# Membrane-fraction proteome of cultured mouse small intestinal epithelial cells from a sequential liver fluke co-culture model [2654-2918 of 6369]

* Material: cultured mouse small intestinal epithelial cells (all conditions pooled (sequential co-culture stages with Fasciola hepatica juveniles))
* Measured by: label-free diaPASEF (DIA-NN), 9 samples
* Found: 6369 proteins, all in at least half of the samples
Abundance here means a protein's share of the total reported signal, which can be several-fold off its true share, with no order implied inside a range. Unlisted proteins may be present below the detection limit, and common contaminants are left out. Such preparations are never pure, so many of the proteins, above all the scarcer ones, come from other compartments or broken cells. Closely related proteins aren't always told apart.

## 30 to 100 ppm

| symbol | accession | name | known location |
| --- | --- | --- | --- |
| Abca3 | Q8R420 | Phospholipid-transporting ATPase ABCA3 | endosome and multivesicular body membrane |
| Abcb10 | Q9JI39 | ATP-binding cassette sub-family B member 10, mitochondrial | mitochondrion |
| Abi1 | Q8CBW3 | Abl interactor 1 | cytoplasm and nucleus |
| Abracl | Q4KML4 | Costars family protein ABRACL |  |
| Abt1 | Q9QYL7 | Activator of basal transcription 1 | nucleus and nucleolus |
| Acp1 | Q9D358 | Low molecular weight phosphotyrosine protein phosphatase | cytoplasm |
| Acsl1 | P41216 | Long-chain-fatty-acid--CoA ligase 1 | mitochondrion and peroxisome |
| Adgrl2 | Q8JZZ7 | Adhesion G protein-coupled receptor L2 | postsynaptic cell membrane |
| Adnp | Q9Z103 | Activity-dependent neuroprotector homeobox protein | nucleus and chromosome |
| Ado | Q6PDY2 | 2-aminoethanethiol dioxygenase |  |
| Afg3l1 | Q920A7 | Mitochondrial inner membrane m-AAA protease component AFG3L1 | mitochondrion |
| Ago2 | Q8CJG0 | Protein argonaute-2 | cytoplasm and p-body |
| Aip | O08915 | AH receptor-interacting protein | cytoplasm |
| Akap1 | O08715 | A-kinase anchor protein 1, mitochondrial | mitochondrion and endoplasmic reticulum |
| Akr7a2 | Q8CG76 | Aflatoxin B1 aldehyde reductase member 2 | mitochondrion and Golgi |
| Aldh5a1 | Q8BWF0 | Succinate-semialdehyde dehydrogenase, mitochondrial | mitochondrion |
| Ampd2 | Q9DBT5 | AMP deaminase 2 |  |
| Ampd3 | O08739 | AMP deaminase 3 |  |
| Anapc4 | Q91W96 | Anaphase-promoting complex subunit 4 | nucleus |
| Anapc5 | Q8BTZ4 | Anaphase-promoting complex subunit 5 | nucleus and cytoplasm |
| Ankfy1 | Q810B6 | Rabankyrin-5 | cytoplasm and endosome membrane |
| Ankrd17 | Q99NH0 | Ankyrin repeat domain-containing protein 17 | cytoplasm and nucleus |
| Anxa11 | P97384 | Annexin A11 | cytoplasm and melanosome |
| Ap3m1 | Q9JKC8 | AP-3 complex subunit mu-1 | Golgi and cytoplasmic vesicle membrane |
| Apbb2 | Q9DBR4 | Amyloid beta precursor protein binding family B member 2 | endoplasmic reticulum and Golgi |
| Aph1a | Q8BVF7 | Gamma-secretase subunit APH-1A | endoplasmic reticulum and Golgi |
| Aqr | Q8CFQ3 | RNA helicase aquarius | nucleus and nucleoplasm |
| Arglu1 | Q3UL36 | Arginine and glutamate-rich protein 1 | nucleus and chromosome |
| Arhgef12 | Q8R4H2 | Rho guanine nucleotide exchange factor 12 | cytoplasm and membrane |
| Atp8a1 | P70704 | Phospholipid-transporting ATPase IA | cytoplasmic vesicle and secretory vesicle |
| Atpaf1 | Q811I0 | ATP synthase mitochondrial F1 complex assembly factor 1 | mitochondrion |
| Atrn | Q9WU60 | Attractin | cell membrane |
| Atxn2 | O70305 | Ataxin-2 | cytoplasm |
| Aup1 | P70295 | Lipid droplet-regulating VLDL assembly factor AUP1 | endoplasmic reticulum and lipid droplet |
| B4gat1 | Q8BWP8 | Beta-1,4-glucuronyltransferase 1 | Golgi |
| Bag2 | Q91YN9 | BAG family molecular chaperone regulator 2 |  |
| Bcas2 | Q9D287 | Pre-mRNA-splicing factor SPF27 | nucleus and nucleolus |
| Bcl2 | P10417 | Apoptosis regulator Bcl-2 | mitochondrion and nucleus |
| Bgn | P28653 | Biglycan | secreted and extracellular space |
| Blvrb | Q923D2 | Flavin reductase (NADPH) | cytoplasm |
| Bpnt1 | Q9Z0S1 | 3'(2'),5'-bisphosphate nucleotidase 1 |  |
| Brox | Q8K2Q7 | BRO1 domain-containing protein BROX | nucleus |
| Bud31 | Q6PGH1 | Protein BUD31 homolog | nucleus |
| Carm1 | Q9WVG6 | Histone-arginine methyltransferase CARM1 | nucleus and cytoplasm |
| Cars1 | Q9ER72 | Cysteine--tRNA ligase, cytoplasmic | cytoplasm |
| Casp3 | P70677 | Caspase-3 | cytoplasm |
| Cd2ap | Q9JLQ0 | CD2-associated protein | cytoplasm and cytoskeleton |
| Cd82 | P40237 | CD82 antigen | cell membrane and cytoplasmic vesicle |
| Cdc42ep1 | Q91W92 | Cdc42 effector protein 1 | endomembrane system and cytoplasm |
| Cers4 | Q9D6J1 | Ceramide synthase 4 | endoplasmic reticulum |
| Ces2c | Q91WG0 | Acylcarnitine hydrolase | microsome and endoplasmic reticulum |
| Ces2g | E9PV38 | Carboxylic ester hydrolase |  |
| Chtop | Q9CY57 | Chromatin target of PRMT1 protein | nucleus and nucleolus |
| Cirbp | P60824 | Cold-inducible RNA-binding protein | nucleus and nucleoplasm |
| Clasp1 | Q80TV8 | CLIP-associating protein 1 | cytoplasm and cytoskeleton |
| Clcn7 | O70496 | H(+)/Cl(-) exchange transporter 7 | lysosome |
| Clec14a | Q8VCP9 | C-type lectin domain family 14 member A | membrane |
| Clp1 | Q99LI9 | Polyribonucleotide 5'-hydroxyl-kinase Clp1 | nucleus |
| Cmc2 | Q8K199 | COX assembly mitochondrial protein 2 homolog | mitochondrion |
| Cnot3 | Q8K0V4 | CCR4-NOT transcription complex subunit 3 | nucleus and cytoplasm |
| Cnot9 | Q9JKY0 | CCR4-NOT transcription complex subunit 9 | nucleus and cytoplasm |
| Cnp | P16330 | 2',3'-cyclic-nucleotide 3'-phosphodiesterase | membrane and melanosome |
| Coil | Q5SU73 | Coilin | nucleus and cajal body |
| Commd2 | Q8BXC6 | COMM domain-containing protein 2 | cytoplasm |
| Commd3 | Q63829 | COMM domain-containing protein 3 | cytoplasm and nucleus |
| Coq3 | Q8BMS4 | Ubiquinone biosynthesis O-methyltransferase, mitochondrial | mitochondrion |
| Cox20 | Q9D7J4 | Cytochrome c oxidase assembly protein COX20, mitochondrial | mitochondrion |
| Csrp2 | P97314 | Cysteine and glycine-rich protein 2 | nucleus |
| Ctbp2 | P56546 | C-terminal-binding protein 2 | nucleus and synapse |
| Dctn6 | Q9WUB4 | Dynactin subunit 6 | cytoplasm and cytoskeleton |
| Ddah2 | Q99LD8 | Putative hydrolase DDAH2 | cytoplasm and mitochondrion |
| Ddx56 | Q9D0R4 | Probable ATP-dependent RNA helicase DDX56 | nucleus and nucleolus |
| Dhrs9 | Q58NB6 | Dehydrogenase/reductase SDR family member 9 | microsome membrane and endoplasmic reticulum |
| Dis3 | Q9CSH3 | Exosome complex exonuclease RRP44 | cytoplasm and nucleus |
| Disp2 | Q8CIP5 | Protein dispatched homolog 2 | membrane |
| Dnajc11 | Q5U458 | DnaJ homolog subfamily C member 11 | mitochondrion |
| Dnajc15 | Q78YY6 | DnaJ homolog subfamily C member 15 | mitochondrion |
| Dr1 | Q91WV0 | Protein Dr1 | nucleus |
| Ehbp1l1 | Q99MS7 | EH domain-binding protein 1-like protein 1 | endosome and recycling endosome |
| Eif1a | Q60872 | Eukaryotic translation initiation factor 1A | cytoplasm |
| Eif2b5 | Q8CHW4 | Translation initiation factor eIF2B subunit epsilon | cytoplasm and cytosol |
| Exoc5 | Q3TPX4 | Exocyst complex component 5 | cytoplasm and midbody |
| Exosc1 | Q9DAA6 | Exosome complex component CSL4 | nucleus and nucleolus |
| Exosc3 | Q7TQK4 | Exosome complex component RRP40 | cytoplasm and nucleus |
| F10 | O88947 | Coagulation factor X | secreted |
| Fars2 | Q99M01 | Phenylalanine--tRNA ligase, mitochondrial | mitochondrion |
| Fastkd2 | Q922E6 | FAST kinase domain-containing protein 2, mitochondrial | mitochondrion |
| Fkbp5 | Q64378 | Peptidyl-prolyl cis-trans isomerase FKBP5 | cytoplasm and nucleus |
| Fryl | F8VQ05 | FRY like transcription coactivator |  |
| Fyn | P39688 | Tyrosine-protein kinase Fyn | cytoplasm and nucleus |
| Gatad2a | Q8CHY6 | Transcriptional repressor p66 alpha | nucleus and chromosome |
| Gatm | Q9D964 | Glycine amidinotransferase, mitochondrial | mitochondrion |
| Gemin5 | Q8BX17 | Gem-associated protein 5 | nucleus and nucleoplasm |
| Get4 | Q9D1H7 | Golgi to ER traffic protein 4 homolog | cytoplasm and cytosol |
| Gipc1 | Q9Z0G0 | PDZ domain-containing protein GIPC1 | cytoplasm and membrane |
| Glce | Q9EPS3 | D-glucuronyl C5-epimerase | Golgi |
| Gpat3 | Q8C0N2 | Glycerol-3-phosphate acyltransferase 3 | endoplasmic reticulum |
| Gpd1l | Q3ULJ0 | Glycerol-3-phosphate dehydrogenase 1-like protein | cytoplasm |
| Gpx7 | Q99LJ6 | Glutathione peroxidase 7 | secreted |
| Gspt2/Gspt1 | Q149F3 | Eukaryotic peptide chain release factor GTP-binding subunit ERF3B | cytoplasm |
| Hax1 | O35387 | HCLS1-associated protein X-1 | mitochondrion and endoplasmic reticulum |
| Higd1a | Q9JLR9 | HIG1 domain family member 1A, mitochondrial | mitochondrion |
| Hp1bp3 | Q3TEA8 | Heterochromatin protein 1-binding protein 3 | nucleus and chromosome |
| Hprt1 | P00493 | Hypoxanthine-guanine phosphoribosyltransferase | cytoplasm |
| Hspa1l | P16627 | Heat shock 70 kDa protein 1-like |  |
| Htatip2 | Q9Z2G9 | Protein HTATIP2 | cytoplasm |
| Hycc1 | Q6P9N1 | Hyccin | cytoplasm and cytosol |
| Il3ra | P26952 | Interleukin-3 receptor subunit alpha | cell membrane and endomembrane system |
| Imp4 | Q8VHZ7 | U3 small nucleolar ribonucleoprotein protein IMP4 | nucleus and nucleolus |
| Irf2bp2 | E9Q1P8 | Interferon regulatory factor 2-binding protein 2 | cytoplasm and nucleus |
| Itga2 | Q62469 | Integrin alpha-2 | membrane |
| Iws1 | Q8C1D8 | Protein IWS1 homolog | nucleus |
| Jam2 | Q9JI59 | Junctional adhesion molecule B | cell membrane and cell junction |
| Jtb | O88824 | Protein JTB | membrane and mitochondrion |
| Kank2 | Q8BX02 | KN motif and ankyrin repeat domain-containing protein 2 | cytoplasm and mitochondrion |
| Klhl22 | Q99JN2 | Kelch-like protein 22 | cytoplasm and cytosol |
| Lgals8 | Q9JL15 | Galectin-8 | cytoplasmic vesicle and cytoplasm |
| Lmbrd1 | Q8K0B2 | Lysosomal cobalamin transport escort protein LMBD1 | endoplasmic reticulum and lysosome |
| Lonp2 | Q9DBN5 | Lon protease homolog 2, peroxisomal | peroxisome |
| Lrrc47 | Q505F5 | Leucine-rich repeat-containing protein 47 |  |
| Lrrc8c | Q8R502 | Volume-regulated anion channel subunit LRRC8C | cell membrane and endoplasmic reticulum |
| Lsm2 | O35900 | U6 snRNA-associated Sm-like protein LSm2 | nucleus |
| Lyrm2 | Q8R033 | LYR motif-containing protein 2 | mitochondrion |
| Mad2l1bp | Q9DCX1 | MAD2L1-binding protein | nucleus and nucleoplasm |
| Maea | Q4VC33 | E3 ubiquitin-protein transferase MAEA | cytoplasm and nucleus |
| Mak16 | Q8BGS0 | Protein MAK16 homolog | nucleus and nucleolus |
| Man1a2 | P39098 | Mannosyl-oligosaccharide 1,2-alpha-mannosidase IB | Golgi |
| Map2k1 | P31938 | Dual specificity mitogen-activated protein kinase kinase 1 | cytoplasm and cytoskeleton |
| Map7d1 | A2AJI0 | MAP7 domain-containing protein 1 | cytoplasm and cytoskeleton |
| Micall2 | Q3TN34 | MICAL-like protein 2 | cell membrane and cell junction |
| Mmab | Q9D273 | Corrinoid adenosyltransferase MMAB | mitochondrion |
| Mpp1 | P70290 | 55 kDa erythrocyte membrane protein | cell membrane and cell projection |
| Mprip | P97434 | Myosin phosphatase Rho-interacting protein | cytoplasm and cytoskeleton |
| Mterf4 | Q8BVN4 | Transcription termination factor 4, mitochondrial | mitochondrion |
| Myct1 | Q8R411 | Myc target protein 1 | nucleus |
| Naa25 | Q8BWZ3 | N-alpha-acetyltransferase 25, NatB auxiliary subunit | cytoplasm |
| Nars2 | Q8BGV0 | Asparaginyl-tRNA synthetase | mitochondrion |
| Nelfb | Q8C4Y3 | Negative elongation factor B | nucleus |
| Neu1 | O35657 | Sialidase-1 | lysosome and cell membrane |
| Nifk | Q91VE6 | MKI67 FHA domain-interacting nucleolar phosphoprotein | nucleus and nucleolus |
| Noa1 | Q9JJG9 | Nitric oxide-associated protein 1 | mitochondrion |
| Nol11 | Q8BJW5 | Nucleolar protein 11 | nucleus and nucleolus |
| Notch1 | Q01705 | Neurogenic locus notch homolog protein 1 | cell membrane and late endosome membrane |
| Nova2 | A0A1W2P872 | RNA-binding protein Nova-2 | nucleus |
| Nradd | Q8CJ26 | Death domain-containing membrane protein NRADD | cell membrane and nucleus |
| Nrp1 | P97333 | Neuropilin-1 | mitochondrion and cell membrane |
| Nubpl | Q9CWD8 | Iron-sulfur cluster transfer protein NUBPL | mitochondrion |
| Nudt9 | Q8BVU5 | ADP-ribose pyrophosphatase, mitochondrial | mitochondrion |
| Nxt1 | Q9QZV9 | NTF2-related export protein 1 | nucleus and cytoplasm |
| Oas1a | P11928 | 2'-5'-oligoadenylate synthase 1A | cytoplasm and mitochondrion |
| Ola1 | Q9CZ30 | Obg-like ATPase 1 | cytoplasm and nucleus |
| Osbpl9 | A2A8Z1 | Oxysterol-binding protein-related protein 9 | late endosome membrane and Golgi |
| Oxsm | Q9D404 | 3-oxoacyl-[acyl-carrier-protein] synthase, mitochondrial | mitochondrion |
| P2rx4 | Q9JJX6 | P2X purinoceptor 4 | cell membrane and lysosome |
| Pals2 | Q9JLB0 | Protein PALS2 | membrane |
| Parva | Q9EPC1 | Alpha-parvin | cell junction and focal adhesion |
| Pcm1 | Q9R0L6 | Pericentriolar material 1 protein | cytoplasm and cytoskeleton |
| Pcyt1a | P49586 | Choline-phosphate cytidylyltransferase A | cytoplasm and cytosol |
| Pex11b | Q9Z210 | Peroxisomal membrane protein 11B | peroxisome |
| Pfdn1 | Q9CWM4 | Prefoldin subunit 1 |  |
| Pi4k2a | Q2TBE6 | Phosphatidylinositol 4-kinase type 2-alpha | Golgi and membrane raft |
| Pigk | Q9CXY9 | GPI-anchor transamidase | endoplasmic reticulum |
| Pkhd1l1 | Q80ZA4 | Fibrocystin-L | membrane and cell projection |
| Pla2g4a | P47713 | Cytosolic phospholipase A2 | cytoplasm and Golgi |
| Plcg1 | Q62077 | 1-phosphatidylinositol 4,5-bisphosphate phosphodiesterase gamma-1 | cell projection and lamellipodium |
| Pld3 | O35405 | 5'-3' exonuclease PLD3 | endoplasmic reticulum and lysosome |
| Plekho2 | Q8K124 | Pleckstrin homology domain-containing family O member 2 |  |
| Pnp | P23492 | Purine nucleoside phosphorylase | cytoplasm |
| Pole3 | Q9JKP7 | DNA polymerase epsilon subunit 3 | nucleus |
| Polr1a | O35134 | DNA-directed RNA polymerase I subunit RPA1 | nucleus and nucleolus |
| Polr1b | P70700 | DNA-directed RNA polymerase I subunit RPA2 | nucleus and nucleolus |
| Polr1f | Q78WZ7 | DNA-directed RNA polymerase I subunit RPA43 | nucleus and nucleolus |
| Polr2i | P60898 | DNA-directed RNA polymerase II subunit RPB9 | nucleus and nucleolus |
| Pom121 | Q8K3Z9 | Nuclear envelope pore membrane protein POM 121 | nucleus and nuclear pore complex |
| Ppp2r5c | Q60996 | Serine/threonine-protein phosphatase 2A 56 kDa regulatory subunit gamma isoform | nucleus and chromosome |
| Prkab1 | Q9R078 | 5'-AMP-activated protein kinase subunit beta-1 |  |
| Prkag1 | O54950 | 5'-AMP-activated protein kinase subunit gamma-1 |  |
| Prkar2a | P12367 | cAMP-dependent protein kinase type II-alpha regulatory subunit | cytoplasm and cell membrane |
| Prpsap2 | Q8R574 | Phosphoribosyl pyrophosphate synthase-associated protein 2 |  |
| Ptcd2 | Q8R3K3 | Pentatricopeptide repeat-containing protein 2, mitochondrial | mitochondrion |
| Ptpn11 | P35235 | Tyrosine-protein phosphatase non-receptor type 11 | cytoplasm |
| Qsox2 | Q3TMX7 | Sulfhydryl oxidase 2 | membrane |
| Rab2b | P59279 | Ras-related protein Rab-2B | cell membrane and endoplasmic reticulum |
| Rab3a | P63011 | Ras-related protein Rab-3A | cytoplasm and cytosol |
| Rabep1 | O35551 | Rab GTPase-binding effector protein 1 | cytoplasm and early endosome |
| Rabif | Q91X96 | Guanine nucleotide exchange factor MSS4 |  |
| Ranbp10 | Q6VN19 | Ran-binding protein 10 | cytoplasm and nucleus |
| Ranbp9 | P69566 | Ran-binding protein 9 | cytoplasm and cell membrane |
| Rasgrp3 | Q6NZH9 | RAS, guanyl releasing protein 3 |  |
| Rbm12 | Q8R4X3 | RNA-binding protein 12 | nucleus |
| Rbm28 | Q8CGC6 | RNA-binding protein 28 | nucleus and nucleolus |
| Rfc2 | Q9WUK4 | Replication factor C subunit 2 | nucleus |
| Rgs19 | Q9CX84 | Regulator of G-protein signaling 19 | membrane |
| Rin1 | Q921Q7 | Ras and Rab interactor 1 | cytoplasm and membrane |
| Riox1 | Q9JJF3 | Ribosomal oxygenase 1 | nucleus and nucleolus |
| Rpp40 | Q8R1F9 | Ribonuclease P protein subunit p40 | nucleus and nucleolus |
| Rrm1 | P07742 | Ribonucleoside-diphosphate reductase large subunit | cytoplasm |
| Rrp1b | Q91YK2 | Ribosomal RNA processing protein 1 homolog B | nucleus and nucleolus |
| Sae1 | Q9R1T2 | SUMO-activating enzyme subunit 1 | nucleus |
| Safb2 | Q80YR5 | Scaffold attachment factor B2 | cytoplasm and nucleus |
| Sar1a | P36536 | Small COPII coat GTPase SAR1A | endoplasmic reticulum and Golgi |
| Sbf1 | Q6ZPE2 | Myotubularin-related protein 5 | cytoplasm and perinuclear region |
| Scarf1 | Q5ND28 | Scavenger receptor class F member 1 | membrane |
| Sema3f | O88632 | Semaphorin-3F | secreted |
| Setd3 | Q91WC0 | Actin-histidine N-methyltransferase | cytoplasm and nucleus |
| Sgta | Q8BJU0 | Small glutamine-rich tetratricopeptide repeat-containing protein alpha | cytoplasm and nucleus |
| Sipa1 | P46062 | Signal-induced proliferation-associated protein 1 | nucleus and cytoplasm |
| Slc12a7 | Q9WVL3 | Solute carrier family 12 member 7 | cell membrane |
| Slc27a1 | Q60714 | Long-chain fatty acid transport protein 1 | cell membrane and mitochondrion |
| Slc31a1 | Q8K211 | High affinity copper uptake protein 1 | cell membrane and early endosome membrane |
| Slc66a2 | Q80XM9 | Solute carrier family 66 member 2 | membrane |
| Slc9a8 | Q8R4D1 | Sodium/hydrogen exchanger 8 | Golgi and endosome |
| Slk | O54988 | STE20-like serine/threonine-protein kinase | cytoplasm |
| Smchd1 | Q6P5D8 | Structural maintenance of chromosomes flexible hinge domain-containing protein 1 | chromosome |
| Snrnp27 | Q8K194 | U4/U6.U5 small nuclear ribonucleoprotein 27 kDa protein | nucleus |
| Snx1 | Q9WV80 | Sorting nexin-1 | endosome membrane and Golgi |
| Srgap2 | Q91Z67 | SLIT-ROBO Rho GTPase-activating protein 2 | cell membrane and cell projection |
| Srp72 | F8VQC1 | Signal recognition particle subunit SRP72 |  |
| Srpk2 | O54781 | SRSF protein kinase 2 | cytoplasm and nucleus |
| Srsf4 | Q8VE97 | Serine/arginine-rich splicing factor 4 | nucleus |
| Steap1 | Q9CWR7 | STEAP1 protein | endosome membrane and cell membrane |
| Stn1 | Q8K2X3 | CST complex subunit STN1 | nucleus and chromosome |
| Supt5h | O55201 | Transcription elongation factor SPT5 | nucleus |
| Surf6 | P70279 | Surfeit locus protein 6 | nucleus and nucleoplasm |
| Tacc1 | Q6Y685 | Transforming acidic coiled-coil-containing protein 1 | cytoplasm and nucleus |
| Tap1 | P21958 | Antigen peptide transporter 1 | endoplasmic reticulum |
| Tars1 | Q9D0R2 | Threonine--tRNA ligase 1, cytoplasmic | cytoplasm |
| Tecpr1 | Q80VP0 | Tectonin beta-propeller repeat-containing protein 1 | cytoplasmic vesicle and autophagosome membrane |
| Tes | P47226 | Testin | cytoplasm and cell junction |
| Timm17b | Q9Z0V7 | Mitochondrial import inner membrane translocase subunit Tim17-B | mitochondrion |
| Timmdc1 | Q8BUY5 | Complex I assembly factor TIMMDC1, mitochondrial | mitochondrion |
| Tmem104 | Q3TB48 | Transmembrane protein 104 | membrane |
| Tmem167b | Q80X45 | Protein kish-B | Golgi |
| Tmem245 | B1AZA5 | Transmembrane protein 245 | membrane |
| Tmem40 | Q4FJU9 | Transmembrane protein 40 | membrane |
| Tmem41b | Q8K1A5 | Transmembrane protein 41B | endoplasmic reticulum and endomembrane system |
| Tmem63b | Q3TWI9 | Mechanosensitive cation channel TMEM63B | cell membrane and endoplasmic reticulum |
| Tmem9b | Q9JJR8 | Transmembrane protein 9B | lysosome and early endosome membrane |
| Tor2a | Q8R1J9 | Torsin-2A | endoplasmic reticulum |
| Tor4a | Q8BH02 | Torsin-4A | membrane |
| Tram2 | Q924Z5 | Translocating chain-associated membrane protein 2 | membrane |
| Trappc11 | B2RXC1 | Trafficking protein particle complex subunit 11 | Golgi |
| Trmu | Q9DAT5 | Mitochondrial tRNA-specific 2-thiouridylase 1 | mitochondrion |
| Tsn | Q62348 | Translin | cytoplasm and nucleus |
| Tubg1 | P83887 | Tubulin gamma-1 chain | cytoplasm and cytoskeleton |
| Txndc15 | Q6P6J9 | Thioredoxin domain-containing protein 15 | cell projection and cilium membrane |
| Ubac2 | Q8R1K1 | Ubiquitin-associated domain-containing protein 2 | endoplasmic reticulum |
| Ube2k | P61087 | Ubiquitin-conjugating enzyme E2 K | cytoplasm |
| Ubqln1 | Q8R317 | Ubiquilin-1 | nucleus and cytoplasm |
| Ufm1 | P61961 | Ubiquitin-fold modifier 1 | nucleus and cytoplasm |
| Ufsp2 | Q99K23 | Ufm1-specific protease 2 | endoplasmic reticulum and cytoplasm |
| Use1 | Q9CQ56 | Vesicle transport protein USE1 | endoplasmic reticulum |
| Utp25 | Q8BTT6 | U3 small nucleolar RNA-associated protein 25 homolog | nucleus and nucleolus |
| Virma | A2AIV2 | Protein virilizer homolog | nucleus and nucleoplasm |
| Vps28 | Q9D1C8 | Vacuolar protein sorting-associated protein 28 homolog | cell membrane and late endosome membrane |
| Vps41 | Q5KU39 | Vacuolar protein sorting-associated protein 41 homolog | endosome membrane and late endosome membrane |
| Vps45 | P97390 | Vacuolar protein sorting-associated protein 45 | Golgi and endosome membrane |
| Wdr36 | Q3TA68 | WD repeat domain 36 |  |
| Wdr5 | P61965 | WD repeat-containing protein 5 | nucleus |
| Wdr75 | Q3U821 | WD repeat-containing protein 75 | nucleus and nucleolus |
| Wipi2 | Q80W47 | WD repeat domain phosphoinositide-interacting protein 2 | preautophagosomal structure membrane |
| Ybx3 | Q9JKB3 | Y-box-binding protein 3 | cytoplasm and nucleus |
| Zcchc8 | Q9CYA6 | Zinc finger CCHC domain-containing protein 8 | nucleus and nucleoplasm |
| Zdhhc20 | Q5Y5T1 | Palmitoyltransferase ZDHHC20 | Golgi and cell membrane |
| Zdhhc3 | Q8R173 | Palmitoyltransferase ZDHHC3 | Golgi |